Title: wbl, Protein windbeutel, Drosophila melanogaster [O44342]

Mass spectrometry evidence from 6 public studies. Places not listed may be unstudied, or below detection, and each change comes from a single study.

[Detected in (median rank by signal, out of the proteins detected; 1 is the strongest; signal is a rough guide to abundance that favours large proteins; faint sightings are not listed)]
* male accessory gland; rank 370 of 1500 (1 study)
* female reproductive tract; rank 610 of 1700 (1 study)
* prepupa; rank 1300 of 6900 (1 study)
* testis; rank 1600 of 5700 (1 study)
* whole body; rank 1500 of 4300 (2 studies, 1200 to 1900)
* larva; rank 2000 of 5100 (2 studies, 1900 to 2200)

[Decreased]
* POLγ exonuclease-deficient mtDNA mutator vs tamas wild-type control — whole third instar Drosophila melanogaster larvae — 1.7-fold (n=4)